# Pseudomonas aeruginosa mexB (Multidrug resistance protein MexB) [P52002]

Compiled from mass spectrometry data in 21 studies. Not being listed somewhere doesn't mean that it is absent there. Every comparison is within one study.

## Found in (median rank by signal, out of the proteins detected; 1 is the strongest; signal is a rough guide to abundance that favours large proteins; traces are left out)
  cultured cells (Pseudomonas aeruginosa with Pseudomonas phage WCHPA-P1)  rank 28 of 3400 (1 study)
  cultured cells  rank 300 of 2500 (18 studies, middle half 210 to 490)
  pellicle biofilm  rank 320 of 1800 (1 study)
  cultured cells (Pseudomonas aeruginosa with Pseudomonas phage phiKZ)  rank 620 of 3000 (2 studies, 250 to 990)
  intracellular in epithelial cells (Pseudomonas aeruginosa with Homo sapiens)  rank 930 of 4200 (1 study)

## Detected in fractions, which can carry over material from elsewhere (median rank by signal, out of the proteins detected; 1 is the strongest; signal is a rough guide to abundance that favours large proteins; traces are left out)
  cultured cells, outer membrane  rank 42 of 490 (1 study)
  cultured cells, extracellular vesicles  rank 95 of 1200 (1 study)
  cultured cells, membranes  rank 60 of 430 (1 study)

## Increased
  carbenicillin (4 h) vs untreated 4 h control — Pseudomonas aeruginosa clinical isolate LESB58 grown in cation-adjusted Mueller-Hinton broth — 2.5x (n=4)
  oxaborole-resistant mutant 9 vs wild type — Pseudomonas aeruginosa cultured in LB medium to early stationary phase — 2.5x (n=4)

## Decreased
  nutrient-replete growth vs 48 h nitrogen starvation — Pseudomonas aeruginosa UCBPP-PA14 cells in MOPS minimal medium — 2.6x (n=4)